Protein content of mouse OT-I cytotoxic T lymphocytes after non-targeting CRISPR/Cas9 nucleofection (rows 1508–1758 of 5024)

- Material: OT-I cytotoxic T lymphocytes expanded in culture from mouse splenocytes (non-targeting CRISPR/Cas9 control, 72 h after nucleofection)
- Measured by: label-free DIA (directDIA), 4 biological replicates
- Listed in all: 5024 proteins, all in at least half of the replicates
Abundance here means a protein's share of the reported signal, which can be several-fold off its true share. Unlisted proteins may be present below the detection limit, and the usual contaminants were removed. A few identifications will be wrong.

| rank | symbol | protein | abundance (ppm) |
| --- | --- | --- | --- |
| 1508 | Cd44 | CD44 antigen | 60 |
| 1509 | Pold2 | DNA polymerase delta subunit 2 | 60 |
| 1510 | Hat1 | Histone acetyltransferase type B catalytic subunit | 60 |
| 1511 | Pak1ip1 | p21-activated protein kinase-interacting protein 1 | 60 |
| 1512 | Ric8a | Chaperone Ric-8A | 59 |
| 1513 | Pigs | GPI-anchor transamidase component PIGS | 59 |
| 1514 | Def6 | Differentially expressed in FDCP 6 | 59 |
| 1515 | Heatr3 | HEAT repeat-containing protein 3 | 59 |
| 1516 | Ppp1r8 | Nuclear inhibitor of protein phosphatase 1 | 59 |
| 1517 | Sin3a | Paired amphipathic helix protein Sin3a | 59 |
| 1518 | Sec22b | Vesicle-trafficking protein SEC22b | 59 |
| 1519 | Cul1 | Cullin-1 | 59 |
| 1520 | Nol11 | Nucleolar protein 11 | 59 |
| 1521 | Luc7l3 | Luc7-like protein 3 | 59 |
| 1522 | Pdcl3 | Phosducin-like protein 3 | 59 |
| 1523 | Pacsin2 | Protein kinase C and casein kinase substrate in neurons protein 2 | 59 |
| 1524 | Hnrnph2 | Heterogeneous nuclear ribonucleoprotein H2 | 58 |
| 1525 | Hpf1 | Histone PARylation factor 1 | 58 |
| 1526 | Ncapd3 | Condensin-2 complex subunit D3 | 58 |
| 1527 | Txndc17 | Thioredoxin domain-containing protein 17 | 58 |
| 1528 | Kif2c | Kinesin-like protein KIF2C | 58 |
| 1529 | Smndc1 | Survival of motor neuron-related-splicing factor 30 | 58 |
| 1530 | Tor1aip1 | Torsin-1A-interacting protein 1 | 58 |
| 1531 | Slc44a2 | Choline transporter-like protein 2 | 58 |
| 1532 | Lsm2 | U6 snRNA-associated Sm-like protein LSm2 | 58 |
| 1533 | Ptcd3 | Small ribosomal subunit protein mS39 | 58 |
| 1534 | Zc3h11a | Zinc finger CCCH domain-containing protein 11A | 58 |
| 1535 | Rae1 | mRNA export factor | 58 |
| 1536 | Pitpna | Phosphatidylinositol transfer protein alpha isoform | 58 |
| 1537 | Apeh | Acylamino-acid-releasing enzyme | 58 |
| 1538 | Rbm27 | RNA-binding protein 27 | 58 |
| 1539 | Gmds | GDP-mannose 4,6 dehydratase | 58 |
| 1540 | Pin1 | Peptidyl-prolyl cis-trans isomerase NIMA-interacting 1 | 58 |
| 1541 | Rasgrp2 | RAS guanyl-releasing protein 2 | 58 |
| 1542 | Kdm3a | Lysine-specific demethylase 3A | 58 |
| 1543 | Las1l | Ribosomal biogenesis protein LAS1L | 57 |
| 1544 | Wdr46 | WD repeat-containing protein 46 | 57 |
| 1545 | Tpd52l2 | Tumor protein D54 | 57 |
| 1546 | Ndufa8 | NADH dehydrogenase [ubiquinone] 1 alpha subcomplex subunit 8 | 57 |
| 1547 | Ubr5 | E3 ubiquitin-protein ligase UBR5 | 57 |
| 1548 | Wdr4 | tRNA (guanine-N(7)-)-methyltransferase non-catalytic subunit WDR4 | 57 |
| 1549 | Fli1 | Friend leukemia integration 1 transcription factor | 57 |
| 1550 | Map4k1 | Mitogen-activated protein kinase kinase kinase kinase 1 | 57 |
| 1551 | Exosc7 | Exosome complex exonuclease RRP42 | 57 |
| 1552 | Prrc2a | Protein PRRC2A | 57 |
| 1553 | Utp6 | U3 small nucleolar RNA-associated protein 6 homolog | 57 |
| 1554 | Usp4 | Ubiquitin carboxyl-terminal hydrolase 4 | 57 |
| 1555 | Srpra | Signal recognition particle receptor subunit alpha | 57 |
| 1556 | Clint1 | Clathrin interactor 1 | 57 |
| 1557 | Tmx3 | Protein disulfide-isomerase TMX3 | 56 |
| 1558 | Akap8 | A-kinase anchor protein 8 | 56 |
| 1559 | Mbd2 | Methyl-CpG-binding domain protein 2 | 56 |
| 1560 | Vapb | Vesicle-associated membrane protein-associated protein B | 56 |
| 1561 | Bin1 | Myc box-dependent-interacting protein 1 | 56 |
| 1562 | Pno1 | RNA-binding protein PNO1 | 56 |
| 1563 | Alad | Delta-aminolevulinic acid dehydratase | 56 |
| 1564 | Mapk3 | Mitogen-activated protein kinase 3 | 56 |
| 1565 | Ppp6c | Serine/threonine-protein phosphatase 6 catalytic subunit | 56 |
| 1566 | Ampd2 | AMP deaminase 2 | 56 |
| 1567 | Pmpca | Mitochondrial-processing peptidase subunit alpha | 56 |
| 1568 | Anxa4 | Annexin A4 | 56 |
| 1569 | Cnp | 2',3'-cyclic-nucleotide 3'-phosphodiesterase | 56 |
| 1570 | Ago2 | Protein argonaute-2 | 55 |
| 1571 | Pwp2 | Periodic tryptophan protein 2 homolog | 55 |
| 1572 | Gsn | Gelsolin | 55 |
| 1573 | Ppih | Peptidyl-prolyl cis-trans isomerase H | 55 |
| 1574 | Nras | GTPase NRas | 55 |
| 1575 | Eif2b5 | Translation initiation factor eIF2B subunit epsilon | 55 |
| 1576 | Tmed5 | Transmembrane emp24 domain-containing protein 5 | 55 |
| 1577 | Cdk11b | Cyclin-dependent kinase 11B | 55 |
| 1578 | Cd3g | T-cell surface glycoprotein CD3 gamma chain | 55 |
| 1579 | Xab2 | Pre-mRNA-splicing factor SYF1 | 55 |
| 1580 | Cdk4 | Cyclin-dependent kinase 4 | 55 |
| 1581 | Wasf2 | Actin-binding protein WASF2 | 55 |
| 1582 | Cd2 | T-cell surface antigen CD2 | 54 |
| 1583 | Surf4 | Surfeit locus protein 4 | 54 |
| 1584 | Ndufv2 | NADH dehydrogenase [ubiquinone] flavoprotein 2, mitochondrial | 54 |
| 1585 | Tnpo3 | Transportin-3 | 54 |
| 1586 | Nhp2 | H/ACA ribonucleoprotein complex subunit 2 | 54 |
| 1587 | Rexo2 | Oligoribonuclease, mitochondrial | 54 |
| 1588 | Tradd | Tumor necrosis factor receptor type 1-associated DEATH domain protein | 54 |
| 1589 | Clta | Clathrin light chain A | 54 |
| 1590 | Larp4b | La-related protein 4B | 54 |
| 1591 | Rrs1 | Ribosome biogenesis regulatory protein homolog | 54 |
| 1592 | Thoc2 | THO complex subunit 2 | 54 |
| 1593 | Gnai3 | Guanine nucleotide-binding protein G(i) subunit alpha-3 | 54 |
| 1594 | Pafah1b3 | Platelet-activating factor acetylhydrolase IB subunit alpha1 | 54 |
| 1595 | Nop16 | Nucleolar protein 16 | 54 |
| 1596 | Ipo9 | Importin-9 | 54 |
| 1597 | Srsf10 | Serine/arginine-rich splicing factor 10 | 54 |
| 1598 | Cpox | Oxygen-dependent coproporphyrinogen-III oxidase, mitochondrial | 53 |
| 1599 | Cblb | E3 ubiquitin-protein ligase CBL-B | 53 |
| 1600 | Pola2 | DNA polymerase alpha subunit B | 53 |
| 1601 | Cul3 | Cullin-3 | 53 |
| 1602 | Smarcc2 | SWI/SNF complex subunit SMARCC2 | 53 |
| 1603 | Pgp | Glycerol-3-phosphate phosphatase | 53 |
| 1604 | Mvd | Diphosphomevalonate decarboxylase | 53 |
| 1605 | Commd9 | COMM domain-containing protein 9 | 53 |
| 1606 | Naa25 | N-alpha-acetyltransferase 25, NatB auxiliary subunit | 53 |
| 1607 | Ankhd1 | Ankyrin repeat and KH domain-containing 1 | 53 |
| 1608 | Arih1 | E3 ubiquitin-protein ligase ARIH1 | 53 |
| 1609 | Parp14 | Protein mono-ADP-ribosyltransferase PARP14 | 53 |
| 1610 | Rpia | Ribose-5-phosphate isomerase | 53 |
| 1611 | Sf3b4 | Splicing factor 3B subunit 4 | 53 |
| 1612 | Kpna1 | Importin subunit alpha-5 | 53 |
| 1613 | Sbno1 | Protein strawberry notch homolog 1 | 53 |
| 1614 | Cisd1 | CDGSH iron-sulfur domain-containing protein 1 | 53 |
| 1615 | Mcts1 | Malignant T-cell-amplified sequence 1 | 53 |
| 1616 | Pycr2 | Pyrroline-5-carboxylate reductase 2 | 53 |
| 1617 | Sephs1 | Selenide, water dikinase 1 | 53 |
| 1618 | Nup54 | Nuclear pore complex protein Nup54 | 52 |
| 1619 | Letm1 | Mitochondrial proton/calcium exchanger protein | 52 |
| 1620 | Ints1 | Integrator complex subunit 1 | 52 |
| 1621 | Zcchc8 | Zinc finger CCHC domain-containing protein 8 | 52 |
| 1622 | Myef2 | Myelin expression factor 2 | 52 |
| 1623 | Purb | Transcriptional regulator protein Pur-beta | 52 |
| 1624 | Ahctf1 | Protein ELYS | 52 |
| 1625 | Smarcd2 | SWI/SNF-related matrix-associated actin-dependent regulator of chromatin subfamily D member 2 | 52 |
| 1626 | Hadh | Hydroxyacyl-coenzyme A dehydrogenase, mitochondrial | 52 |
| 1627 | Inpp4b | Type II inositol 3,4-bisphosphate 4-phosphatase | 52 |
| 1628 | Vps25 | Vacuolar protein-sorting-associated protein 25 | 52 |
| 1629 | Sipa1 | Signal-induced proliferation-associated protein 1 | 52 |
| 1630 | Vta1 | Vacuolar protein sorting-associated protein VTA1 homolog | 52 |
| 1631 | Cfdp1 | Craniofacial development protein 1 | 52 |
| 1632 | Ppme1 | Protein phosphatase methylesterase 1 | 52 |
| 1633 | Cast | Calpastatin | 51 |
| 1634 | Rrp1 | Ribosomal RNA processing protein 1 homolog A | 51 |
| 1635 | Cstb | Cystatin-B | 51 |
| 1636 | Tk1 | Thymidine kinase, cytosolic | 51 |
| 1637 | Agfg1 | Arf-GAP domain and FG repeat-containing protein 1 | 51 |
| 1638 | Ifi35 | Interferon-induced 35 kDa protein homolog | 51 |
| 1639 | Stn1 | CST complex subunit STN1 | 51 |
| 1640 | Pura | Transcriptional activator protein Pur-alpha | 51 |
| 1641 | Rras | Ras-related protein R-Ras | 51 |
| 1642 | Kntc1 | Kinetochore-associated protein 1 | 51 |
| 1643 | Plcg1 | 1-phosphatidylinositol 4,5-bisphosphate phosphodiesterase gamma-1 | 51 |
| 1644 | Psmg1 | Proteasome assembly chaperone 1 | 51 |
| 1645 | Plcg2 | 1-phosphatidylinositol 4,5-bisphosphate phosphodiesterase gamma-2 | 51 |
| 1646 | Pym1 | Partner of Y14 and mago | 51 |
| 1647 | Rras2 | Ras-related protein R-Ras2 | 51 |
| 1648 | Skic2 | Superkiller complex protein 2 | 50 |
| 1649 | Cul5 | Cullin-5 | 50 |
| 1650 | Emd | Emerin | 50 |
| 1651 | Ilk | Scaffold protein ILK | 50 |
| 1652 | Mrps23 | Small ribosomal subunit protein mS23 | 50 |
| 1653 | Wdr18 | WD repeat-containing protein 18 | 50 |
| 1654 | Bcat2 | Branched-chain-amino-acid aminotransferase, mitochondrial | 50 |
| 1655 | Dhx16 | DEAH (Asp-Glu-Ala-His) box polypeptide 16 | 50 |
| 1656 | Snrpb2 | U2 small nuclear ribonucleoprotein B'' | 50 |
| 1657 | Git2 | ARF GTPase-activating protein GIT2 | 50 |
| 1658 | Gripap1 | GRIP1-associated protein 1 | 50 |
| 1659 | Dimt1 | Dimethyladenosine transferase | 50 |
| 1660 | Wdr5 | WD repeat-containing protein 5 | 50 |
| 1661 | Ddx20 | Probable ATP-dependent RNA helicase DDX20 | 50 |
| 1662 | Nudcd2 | NudC domain-containing protein 2 | 50 |
| 1663 | Dhx36 | ATP-dependent DNA/RNA helicase DHX36 | 50 |
| 1664 | Ap1g2 | AP-1 complex subunit gamma-like 2 | 50 |
| 1665 | Abcb7 | Iron-sulfur clusters transporter ABCB7, mitochondrial | 50 |
| 1666 | Zc3h18 | Zinc finger CCCH domain-containing protein 18 | 50 |
| 1667 | Cstf3 | Cleavage stimulation factor subunit 3 | 50 |
| 1668 | Rpa3 | Replication protein A 14 kDa subunit | 50 |
| 1669 | Gtf2f1 | General transcription factor IIF subunit 1 | 49 |
| 1670 | Stk24 | Serine/threonine-protein kinase 24 | 49 |
| 1671 | Elp2 | Elongator complex protein 2 | 49 |
| 1672 | Pfkm | ATP-dependent 6-phosphofructokinase, muscle type | 49 |
| 1673 | Pml | Protein PML | 49 |
| 1674 | Txlna | Alpha-taxilin | 49 |
| 1675 | Endod1 | Endonuclease domain-containing 1 protein | 49 |
| 1676 | Plk1 | Serine/threonine-protein kinase PLK1 | 49 |
| 1677 | Ufm1 | Ubiquitin-fold modifier 1 | 49 |
| 1678 | Nsdhl | Sterol-4-alpha-carboxylate 3-dehydrogenase, decarboxylating | 49 |
| 1679 | Ppp1r18 | Phostensin | 49 |
| 1680 | Zw10 | Centromere/kinetochore protein zw10 homolog | 49 |
| 1681 | Rbm12 | RNA-binding protein 12 | 49 |
| 1682 | Trnt1 | CCA tRNA nucleotidyltransferase 1, mitochondrial | 49 |
| 1683 | Nploc4 | Nuclear protein localization protein 4 homolog | 49 |
| 1684 | Prim2 | DNA primase large subunit | 49 |
| 1685 | Mta1 | Metastasis-associated protein MTA1 | 49 |
| 1686 | Myo1f | Unconventional myosin-If | 49 |
| 1687 | Gatd3 | Glutamine amidotransferase-like class 1 domain-containing protein 3, mitochondrial | 49 |
| 1688 | Hexb | Beta-hexosaminidase subunit beta | 49 |
| 1689 | Crlf3 | Cytokine receptor-like factor 3 | 49 |
| 1690 | Tbl2 | Transducin beta-like protein 2 | 49 |
| 1691 | Sh3bgrl | Adapter Sh3bgrl | 49 |
| 1692 | Psmd9 | 26S proteasome non-ATPase regulatory subunit 9 | 48 |
| 1693 | Sf3b6 | Splicing factor 3B subunit 6 | 48 |
| 1694 | Tmem214 | Transmembrane protein 214 | 48 |
| 1695 | Spcs3 | Signal peptidase complex subunit 3 | 48 |
| 1696 | Ppie | Peptidyl-prolyl cis-trans isomerase E | 48 |
| 1697 | Atp6v1c1 | V-type proton ATPase subunit C 1 | 48 |
| 1698 | Atp6v1e1 | V-type proton ATPase subunit E 1 | 48 |
| 1699 | Glb1 | Beta-galactosidase | 48 |
| 1700 | Actr1a | Alpha-centractin | 48 |
| 1701 | Yme1l1 | ATP-dependent zinc metalloprotease YME1L1 | 48 |
| 1702 | Phf6 | PHD finger protein 6 | 48 |
| 1703 | Eef1e1 | Eukaryotic translation elongation factor 1 epsilon-1 | 48 |
| 1704 | Tbcd | Tubulin-specific chaperone D | 48 |
| 1705 | Mydgf | Myeloid-derived growth factor | 48 |
| 1706 | Dst | Dystonin | 48 |
| 1707 | Man2b2 | Epididymis-specific alpha-mannosidase | 48 |
| 1708 | Aco1 | Cytoplasmic aconitate hydratase | 48 |
| 1709 | Cwc22 | Pre-mRNA-splicing factor CWC22 homolog | 48 |
| 1710 | Man2a1 | Alpha-mannosidase 2 | 48 |
| 1711 | Ube2s | Ubiquitin-conjugating enzyme E2 S | 48 |
| 1712 | Lxn | Latexin | 48 |
| 1713 | Lypla2 | Acyl-protein thioesterase 2 | 48 |
| 1714 | Denr | Density-regulated protein | 48 |
| 1715 | Cip2a | Protein CIP2A | 48 |
| 1716 | Rprd1b | Regulation of nuclear pre-mRNA domain-containing protein 1B | 48 |
| 1717 | Malt1 | Mucosa-associated lymphoid tissue lymphoma translocation protein 1 homolog | 48 |
| 1718 | Bcl2 | Apoptosis regulator Bcl-2 | 47 |
| 1719 | Kpna4 | Importin subunit alpha-3 | 47 |
| 1720 | Sod2 | Superoxide dismutase [Mn], mitochondrial | 47 |
| 1721 | Plin3 | Perilipin-3 | 47 |
| 1722 | Prpsap2 | Phosphoribosyl pyrophosphate synthase-associated protein 2 | 47 |
| 1723 | Dhx30 | ATP-dependent RNA helicase DHX30 | 47 |
| 1724 | Atp6v0d1 | V-type proton ATPase subunit d 1 | 47 |
| 1725 | Sbds | Ribosome maturation protein SBDS | 47 |
| 1726 | Nup188 | Nucleoporin NUP188 | 47 |
| 1727 | Tacc3 | Transforming acidic coiled-coil-containing protein 3 | 47 |
| 1728 | Ankfy1 | Rabankyrin-5 | 47 |
| 1729 | Colgalt1 | Procollagen galactosyltransferase 1 | 47 |
| 1730 | Chchd3 | MICOS complex subunit Mic19 | 47 |
| 1731 | Utp14a | U3 small nucleolar RNA-associated protein 14 homolog A | 47 |
| 1732 | Fubp3 | Far upstream element (FUSE)-binding protein 3 | 47 |
| 1733 | Skic3 | Superkiller complex protein 3 | 47 |
| 1734 | Rer1 | Protein RER1 | 47 |
| 1735 | Shcbp1 | SHC SH2 domain-binding protein 1 | 47 |
| 1736 | Ppp4c | Serine/threonine-protein phosphatase 4 catalytic subunit | 47 |
| 1737 | Pnkp | Bifunctional polynucleotide phosphatase/kinase | 47 |
| 1738 | Mphosph10 | U3 small nucleolar ribonucleoprotein protein MPP10 | 47 |
| 1739 | Rnf213 | E3 ubiquitin-protein ligase RNF213 | 46 |
| 1740 | Nup35 | Nucleoporin NUP35 | 46 |
| 1741 | Aaas | Aladin | 46 |
| 1742 | Ripk1 | Receptor-interacting serine/threonine-protein kinase 1 | 46 |
| 1743 | Cops3 | COP9 signalosome complex subunit 3 | 46 |
| 1744 | Adk | Adenosine kinase | 46 |
| 1745 | Rbpj | Recombining binding protein suppressor of hairless | 46 |
| 1746 | Sltm | SAFB-like transcription modulator | 46 |
| 1747 | Dpp4 | Dipeptidyl peptidase 4 | 46 |
| 1748 | Ftl1 | Ferritin light chain 1 | 46 |
| 1749 | Ptk2b | Protein-tyrosine kinase 2-beta | 46 |
| 1750 | Tial1 | Nucleolysin TIAR | 46 |
| 1751 | Pafah1b2 | Platelet-activating factor acetylhydrolase IB subunit alpha2 | 46 |
| 1752 | Fdxr | NADPH:adrenodoxin oxidoreductase, mitochondrial | 46 |
| 1753 | Wrnip1 | ATPase WRNIP1 | 46 |
| 1754 | Trmt112 | Multifunctional methyltransferase subunit TRM112-like protein | 46 |
| 1755 | Ehd4 | EH domain-containing protein 4 | 46 |
| 1756 | Polr1b | DNA-directed RNA polymerase I subunit RPA2 | 46 |
| 1757 | Smarce1 | SWI/SNF-related matrix-associated actin-dependent regulator of chromatin subfamily E member 1 | 46 |
| 1758 | Dnajb6 | DnaJ homolog subfamily B member 6 | 46 |